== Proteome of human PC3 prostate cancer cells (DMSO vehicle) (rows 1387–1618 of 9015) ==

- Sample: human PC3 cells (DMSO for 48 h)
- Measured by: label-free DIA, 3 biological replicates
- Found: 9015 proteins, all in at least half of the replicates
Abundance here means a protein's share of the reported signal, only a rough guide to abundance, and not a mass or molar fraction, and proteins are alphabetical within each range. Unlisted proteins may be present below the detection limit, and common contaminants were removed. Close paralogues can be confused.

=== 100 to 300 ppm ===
- AAAS
- ACACA
- ACAT2
- ACIN1
- ACTR1A
- ADGRE5
- AGPS
- ALDOC
- ANP32E
- ANXA10
- AP3B1
- AP3D1
- ARAP1
- ARFGEF1
- ARMC6
- ARMCX3
- ASPH
- ATAD1
- ATG3
- ATG7
- ATP5F1D
- ATP5MK
- ATP5PF
- ATP6AP1
- ATP6V1G1
- BAX
- BRIX1
- CAT
- CBX5
- CCDC6
- CDK11B
- CELF1
- CIAO1
- CLUH
- CMSS1
- COPE
- COPS3
- COX7A2
- CRKL
- CRTAP
- CSNK2A1
- DARS2
- DBNL
- DCTD
- DCTN1
- DCTPP1
- DDX23
- DDX41
- DDX56
- DNAAF5
- DNAJA3
- DNAJC10
- DNM1L
- DNPH1
- DPP3
- DPP9
- EIF2D
- EIF3K
- EMD
- ENO2
- ENSA
- EPB41L2
- ERCC6L
- EWSR1
- EXOC2
- FAHD1
- FAHD2A
- FARSA
- FKBP9
- FLII
- GCSH
- GDI1
- GLUD1
- GNA11
- GOSR2
- GRB2
- GSTK1
- GTF2F2
- GTF3C4
- GTPBP4
- H2AZ1/H2AZ2
- HEBP1
- HERC4
- HIBCH
- HMOX2
- IDH3A
- ILK
- ILVBL
- IMPA1
- ISOC1
- ITCH
- JMJD6
- LANCL1
- LDLR
- LMAN1
- LRRC40
- LRRFIP1
- LSM6
- LYPLA1
- MAP1B
- MARCKS
- MCFD2
- MDC1
- ME1
- METTL13
- MINPP1
- MOSPD2
- MPI
- MRPL37
- MRPL47
- MRPL9
- MRPS27
- MRPS35
- MTHFD1L
- MTHFD2
- MTX1
- NAA50
- NASP
- NCAPD2
- NCBP1
- NDUFA2
- NDUFA5
- NDUFB1
- NDUFB6
- NMD3
- NOL10
- NPLOC4
- NRBP1
- NUP153
- NUP160
- NUP50
- OPA1
- OSBP
- P3H1
- PALLD
- PAPOLA
- PARD3
- PCMT1
- PDCD11
- PDE12
- PES1
- PFDN5
- PGM2L1
- PHAX
- PIR
- PLAA
- PLS1
- POFUT1
- POGLUT3
- PPM1B
- PPP3CB
- PRIM2
- PRKACB
- PSME4
- PSMG2
- PSPH
- PTPA
- PTPN1
- PTPN11
- PUS7
- PYCR3
- QRICH1
- RAB32
- RALB
- RANBP2
- RAP1B
- RBM8A
- RCL1
- RER1
- REXO2
- RMDN1
- RNMT
- RP2
- RPRD1B
- RRP1
- RRP1B
- RSU1
- SAMHD1
- SAP18
- SART1
- SCYL2
- SEC13
- SF3A3
- SIPA1L1
- SLC12A2
- SLC25A10
- SLC25A19
- SLC27A4
- SMAD1
- SMAD2
- SMARCC2
- SNRNP27
- SNW1
- SNX9
- SPR
- SRP19
- SRPK1
- SRSF3
- SSR1
- STK24
- STK4
- STXBP3
- TARDBP
- TBC1D5
- TBCD
- TCERG1
- TEX264
- TIMM22
- TMED8
- TMED9
- TMEM126A
- TOMM40
- TP53RK
- TPP2
- TRA2A
- TRMT1
- TUBG1
- UBA2
- UBE2K
- UBE4A
- UBFD1
- UBXN1
- UNC45A
- UQCR11
- UTP20
- UTP4
- VMA21
- VPS51
- WBP11
- WBP2
- WDR11
- ZRANB2